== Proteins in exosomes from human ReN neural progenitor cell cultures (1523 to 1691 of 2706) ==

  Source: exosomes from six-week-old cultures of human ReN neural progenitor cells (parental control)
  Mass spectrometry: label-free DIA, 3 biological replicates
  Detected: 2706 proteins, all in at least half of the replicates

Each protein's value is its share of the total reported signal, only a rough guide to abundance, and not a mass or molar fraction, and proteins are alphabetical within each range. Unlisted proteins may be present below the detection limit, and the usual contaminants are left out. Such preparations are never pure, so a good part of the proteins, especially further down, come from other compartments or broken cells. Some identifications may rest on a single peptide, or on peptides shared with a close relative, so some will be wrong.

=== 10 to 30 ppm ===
  AARSD1 – Alanyl-tRNA editing protein Aarsd1  usual location: cytoplasm
  ACAT1 – Acetyl-CoA acetyltransferase, mitochondrial  usual location: mitochondrion
  ACIN1 – Apoptotic chromatin condensation inducer in the nucleus  usual location: nucleus and nucleoplasm
  ADGRL2 – Adhesion G protein-coupled receptor L2  usual location: postsynaptic cell membrane
  ALDH6A1 – Methylmalonate-semialdehyde/malonate-semialdehyde dehydrogenase [acylating], mitochondrial  usual location: mitochondrion
  ANAPC5 – Anaphase-promoting complex subunit 5  usual location: nucleus and cytoplasm
  ANOS1 – Anosmin-1  usual location: cell membrane and secreted
  AP1B1 – AP-1 complex subunit beta-1  usual location: Golgi and cytoplasmic vesicle
  AQR – RNA helicase aquarius  usual location: nucleus and nucleoplasm
  ARID1A – AT-rich interactive domain-containing protein 1A  usual location: nucleus
  ARIH2 – E3 ubiquitin-protein ligase ARIH2  usual location: nucleus and cytoplasm
  ARL2 – ADP-ribosylation factor-like protein 2  usual location: mitochondrion and cytoplasm
  ARPC1B – Actin-related protein 2/3 complex subunit 1B  usual location: cytoplasm and cytoskeleton
  ARPC3 – Actin-related protein 2/3 complex subunit 3  usual location: cytoplasm and cytoskeleton
  ARRDC1 – Arrestin domain-containing protein 1  usual location: cell membrane
  ARSA – Arylsulfatase A  usual location: endoplasmic reticulum and lysosome
  ASS1 – Argininosuccinate synthase  usual location: cytoplasm and cytosol
  ATG7 – Ubiquitin-like modifier-activating enzyme ATG7  usual location: cytoplasm and preautophagosomal structure
  ATL3 – Atlastin-3  usual location: endoplasmic reticulum
  AZGP1 – Zinc-alpha-2-glycoprotein  usual location: secreted
  B4GAT1 – Beta-1,4-glucuronyltransferase 1  usual location: Golgi
  BABAM2 – BRISC and BRCA1-A complex member 2  usual location: cytoplasm and nucleus
  BLVRA – Biliverdin reductase A  usual location: cytoplasm and cytosol
  BPTF – Nucleosome-remodeling factor subunit BPTF  usual location: cytoplasm and nucleus
  CAV1 – Caveolin-1  usual location: Golgi and cell membrane
  CCDC47 – PAT complex subunit CCDC47  usual location: endoplasmic reticulum and rough endoplasmic reticulum membrane
  CCDC80 – Coiled-coil domain-containing protein 80  usual location: secreted and extracellular space
  CD58 – Lymphocyte function-associated antigen 3  usual location: cell membrane
  CDIPT – CDP-diacylglycerol--inositol 3-phosphatidyltransferase  usual location: endoplasmic reticulum and cell membrane
  CHMP1B – Charged multivesicular body protein 1b  usual location: cytoplasm and cytosol
  CHMP3 – Charged multivesicular body protein 3  usual location: cytoplasm and cytosol
  CHMP6 – Charged multivesicular body protein 6  usual location: endomembrane system and endosome membrane
  COL18A1 – Collagen alpha-1(XVIII) chain  usual location: secreted and extracellular space
  COPS3 – COP9 signalosome complex subunit 3  usual location: cytoplasm and nucleus
  COPS5 – COP9 signalosome complex subunit 5  usual location: cytoplasm and cytosol
  COX4I1 – Cytochrome c oxidase subunit 4 isoform 1, mitochondrial  usual location: mitochondrion
  CPSF1 – Cleavage and polyadenylation specificity factor subunit 1  usual location: nucleus and nucleoplasm
  CTBP2/CTBP1 – C-terminal-binding protein 2  usual location: nucleus and synapse
  DAD1 – Dolichyl-diphosphooligosaccharide--protein glycosyltransferase subunit DAD1  usual location: endoplasmic reticulum
  DCTN2 – Dynactin subunit 2  usual location: cytoplasm and cytoskeleton
  DCTN5 – Dynactin subunit 5  usual location: cytoplasm and cytoskeleton
  DCTN6 – Dynactin subunit 6  usual location: cytoplasm and cytoskeleton
  DDX19A – ATP-dependent RNA helicase DDX19A  usual location: cytoplasm and nucleus
  DDX46 – Probable ATP-dependent RNA helicase DDX46  usual location: nucleus and cajal body
  DHX37 – Probable ATP-dependent RNA helicase DHX37  usual location: nucleus and nucleolus
  DUS3L – tRNA-dihydrouridine(47) synthase [NAD(P)(+)]-like
  ECHDC1 – Ethylmalonyl-CoA decarboxylase  usual location: cytoplasm and cytosol
  EIPR1 – EARP and GARP complex-interacting protein 1  usual location: Golgi
  EPDR1 – Mammalian ependymin-related protein 1  usual location: lysosome and secreted
  ERLIN2 – Erlin-2  usual location: endoplasmic reticulum
  EXTL2 – Exostosin-like 2  usual location: endoplasmic reticulum and secreted
  FAS – Tumor necrosis factor receptor superfamily member 6  usual location: cell membrane and membrane raft
  FAT1 – Protocadherin Fat 1  usual location: cell membrane and nucleus
  GCAT – 2-amino-3-ketobutyrate coenzyme A ligase, mitochondrial  usual location: mitochondrion and nucleus
  GCN1 – Stalled ribosome sensor GCN1  usual location: cytoplasm
  GEMIN5 – Gem-associated protein 5  usual location: nucleus and nucleoplasm
  GMDS – GDP-mannose 4,6 dehydratase
  GNA13 – Guanine nucleotide-binding protein subunit alpha-13  usual location: cell membrane and melanosome
  GNE – Bifunctional UDP-N-acetylglucosamine 2-epimerase/N-acetylmannosamine kinase  usual location: cytoplasm and cytosol
  GSDME – Gasdermin-E  usual location: cell membrane and cytoplasm
  GTF2A2 – Transcription initiation factor IIA subunit 2  usual location: nucleus
  GTF3C1 – General transcription factor 3C polypeptide 1  usual location: nucleus
  HACL1 – 2-hydroxyacyl-CoA lyase 1  usual location: peroxisome
  HDLBP – Vigilin  usual location: cytoplasm and nucleus
  HECTD3 – E3 ubiquitin-protein ligase HECTD3  usual location: cytoplasm and perinuclear region
  HRAS – GTPase HRas  usual location: cell membrane and Golgi
  HS2ST1 – Heparan sulfate 2-O-sulfotransferase 1  usual location: Golgi
  HTT – Huntingtin  usual location: cytoplasm and nucleus
  IGF2BP2 – Insulin-like growth factor 2 mRNA-binding protein 2  usual location: nucleus and cytoplasm
  IRF8 – Interferon regulatory factor 8  usual location: nucleus and cytoplasm
  ISYNA1 – Inositol-3-phosphate synthase 1  usual location: cytoplasm
  ITPA – Inosine triphosphate pyrophosphatase  usual location: cytoplasm
  IVD – Isovaleryl-CoA dehydrogenase, mitochondrial  usual location: mitochondrion
  JUP – Junction plakoglobin  usual location: cell junction and adherens junction
  KIF21A – Kinesin-like protein KIF21A  usual location: cytoplasm and cytoskeleton
  KPNA6 – Importin subunit alpha-7
  LANCL1 – Glutathione S-transferase LANCL1  usual location: cytoplasm and cell membrane
  LRPAP1 – Alpha-2-macroglobulin receptor-associated protein  usual location: rough endoplasmic reticulum lumen and endoplasmic reticulum
  LRRC47 – Leucine-rich repeat-containing protein 47
  LTA4H – Leukotriene A-4 hydrolase  usual location: cytoplasm
  LTBP2 – Latent-transforming growth factor beta-binding protein 2  usual location: secreted and extracellular space
  LYPLAL1 – Lysophospholipase-like protein 1  usual location: cytoplasm and cytosol
  MAK16 – Protein MAK16 homolog  usual location: nucleus and nucleolus
  MAP2K1 – Dual specificity mitogen-activated protein kinase kinase 1  usual location: cytoplasm and cytoskeleton
  MAPK8/MAPK9/MAPK10/… – Mitogen-activated protein kinase 8  usual location: cytoplasm and nucleus
  MCM7 – DNA replication licensing factor MCM7  usual location: nucleus and chromosome
  MDK – Midkine  usual location: secreted
  METRN – Meteorin  usual location: secreted
  MVB12B – Multivesicular body subunit 12B  usual location: endosome and late endosome membrane
  NAGA – Alpha-N-acetylgalactosaminidase  usual location: lysosome
  NAMPT – Nicotinamide phosphoribosyltransferase  usual location: nucleus and cytoplasm
  NHERF2 – Na(+)/H(+) exchange regulatory cofactor NHE-RF2  usual location: endomembrane system and nucleus
  NIBAN2 – Protein Niban 2  usual location: cytoplasm and cytosol
  NLE1 – Notchless protein homolog 1  usual location: nucleus and nucleolus
  NOP14 – Nucleolar protein 14  usual location: nucleus and nucleolus
  NPTXR – Neuronal pentraxin receptor  usual location: membrane
  NQO1 – NAD(P)H dehydrogenase [quinone] 1  usual location: cytoplasm and cytosol
  OS9 – Protein OS-9  usual location: endoplasmic reticulum
  PAAF1 – Proteasomal ATPase-associated factor 1
  PAK2 – Serine/threonine-protein kinase PAK 2  usual location: cytoplasm and nucleus
  PCBP1/PCBP2 – Poly(rC)-binding protein 1  usual location: nucleus and cytoplasm
  PCBP2 – Poly(rC)-binding protein 2  usual location: nucleus and cytoplasm
  PDHB – Pyruvate dehydrogenase E1 component subunit beta, mitochondrial  usual location: mitochondrion
  PEPD – Xaa-Pro dipeptidase
  PHF14 – PHD finger protein 14  usual location: nucleus and chromosome
  PKLR – Pyruvate kinase PKLR
  PLOD3 – Multifunctional procollagen lysine hydroxylase and glycosyltransferase LH3  usual location: rough endoplasmic reticulum and endoplasmic reticulum
  PLXNA4/PLXNA1 – Plexin-A4  usual location: cell membrane
  PODXL2 – Podocalyxin-like protein 2  usual location: membrane
  POGLUT1 – Protein O-glucosyltransferase 1  usual location: endoplasmic reticulum
  POLR2F – DNA-directed RNA polymerases I, II, and III subunit RPABC2  usual location: nucleus and nucleolus
  POLR3C – DNA-directed RNA polymerase III subunit RPC3  usual location: nucleus
  PPP1R9B – Neurabin-2  usual location: cytoplasm and cytoskeleton
  PPP2R5D – Serine/threonine-protein phosphatase 2A 56 kDa regulatory subunit delta isoform  usual location: cytoplasm and nucleus
  PPP6R3 – Serine/threonine-protein phosphatase 6 regulatory subunit 3  usual location: cytoplasm and nucleus
  PRDX6 – Peroxiredoxin-6  usual location: cytoplasm and lysosome
  PRMT3 – Protein arginine N-methyltransferase 3  usual location: cytoplasm and cytosol
  PTGR2 – Prostaglandin reductase 2  usual location: cytoplasm
  RAB8A – Ras-related protein Rab-8A  usual location: cell membrane and Golgi
  RANBP3 – Ran-binding protein 3  usual location: cytoplasm and nucleus
  RBM28 – RNA-binding protein 28  usual location: nucleus and nucleolus
  RBM33 – RNA-binding protein 33  usual location: nucleus and cytoplasm
  RNMT – mRNA cap guanine-N(7) methyltransferase  usual location: nucleus
  RPA2 – Replication protein A 32 kDa subunit  usual location: nucleus and pml body
  RWDD1 – RWD domain-containing protein 1
  SACS – Sacsin  usual location: cytoplasm
  SERPINE2 – Glia-derived nexin  usual location: secreted and extracellular space
  SKIC2 – Superkiller complex protein 2  usual location: nucleus and cytoplasm
  SKIC3 – Superkiller complex protein 3  usual location: cytoplasm and nucleus
  SKP1 – S-phase kinase-associated protein 1
  SLC25A12/SLC25A13 – Electrogenic aspartate/glutamate antiporter SLC25A12, mitochondrial  usual location: mitochondrion
  SLC25A6 – ADP/ATP translocase 3  usual location: mitochondrion and membrane
  SLC7A6OS – Probable RNA polymerase II nuclear localization protein SLC7A6OS  usual location: cytoplasm and nucleus
  SLIT1 – Slit homolog 1 protein  usual location: secreted
  SNU13 – NHP2-like protein 1  usual location: nucleus and nucleolus
  SNX27 – Sorting nexin-27  usual location: early endosome membrane and cytoplasm
  SPNS1 – Protein spinster homolog 1  usual location: lysosome and mitochondrion
  STK4 – Serine/threonine-protein kinase 4  usual location: cytoplasm and nucleus
  STT3B – Dolichyl-diphosphooligosaccharide--protein glycosyltransferase subunit STT3B  usual location: endoplasmic reticulum
  STUM – Protein stum homolog  usual location: membrane
  STXBP3 – Syntaxin-binding protein 3  usual location: cytoplasm and cytosol
  SV2A – Synaptic vesicle glycoprotein 2A  usual location: presynapse and cytoplasmic vesicle
  SYNJ1 – Synaptojanin-1  usual location: cytoplasm and perinuclear region
  TARDBP – TAR DNA-binding protein 43  usual location: nucleus and cytoplasm
  TFAM – Transcription factor A, mitochondrial  usual location: mitochondrion
  THOC1 – THO complex subunit 1  usual location: nucleus and nucleoplasm
  TMEM97 – Sigma intracellular receptor 2  usual location: rough endoplasmic reticulum membrane and nucleus
  TMX2 – Thioredoxin-related transmembrane protein 2  usual location: endoplasmic reticulum and mitochondrion
  TPR – Nucleoprotein TPR  usual location: nucleus and nuclear pore complex
  TRMT5 – tRNA (guanine(37)-N(1))-methyltransferase  usual location: mitochondrion and nucleus
  TRNT1 – CCA tRNA nucleotidyltransferase 1, mitochondrial  usual location: mitochondrion and cytoplasm
  TSPAN7 – Tetraspanin-7  usual location: membrane
  TTC5 – Tetratricopeptide repeat protein 5  usual location: nucleus and cytoplasm
  TUBGCP2 – Gamma-tubulin complex component 2  usual location: cytoplasm and cytoskeleton
  UBE2H – Ubiquitin-conjugating enzyme E2 H
  URI1 – Unconventional prefoldin RPB5 interactor 1  usual location: nucleus and cytoplasm
  UTP3 – Something about silencing protein 10  usual location: nucleus and nucleolus
  VAC14 – Protein VAC14 homolog  usual location: endosome membrane and microsome membrane
  VDAC3 – Non-selective voltage-gated ion channel VDAC3  usual location: mitochondrion and membrane
  VPS4B/VPS4A – Vacuolar protein sorting-associated protein 4B  usual location: late endosome membrane
  WASHC4 – WASH complex subunit 4  usual location: early endosome
  WDR18 – WD repeat-containing protein 18  usual location: nucleus and nucleolus
  WDR81 – WD repeat-containing protein 81  usual location: early endosome membrane and late endosome membrane
  WDR82 – WD repeat-containing protein 82  usual location: nucleus and chromosome
  Y-FGCZCont00310 – Q1RMN8 TREMBL:Q1RMN8 (Bos taurus) Similar to Immunoglobulin lambda-like polypeptide 1
  Y-FGCZCont00361 – Q05443 SWISS-PROT:Q05443 (Bos taurus) Lumican precursor
  ZFR – Zinc finger RNA-binding protein  usual location: nucleus and cytoplasm
  ZNF428 – Zinc finger protein 428
  ZZEF1 – Zinc finger ZZ-type and EF-hand domain-containing protein 1